Title: Mepiquat

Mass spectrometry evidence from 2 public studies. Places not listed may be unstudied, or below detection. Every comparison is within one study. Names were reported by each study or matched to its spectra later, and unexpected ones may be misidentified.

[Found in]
• urine (Homo sapiens) [1 study]
• small intestine lumen (microbial community with Homo sapiens) [1 study]
• stool (microbial community with Homo sapiens) [1 study]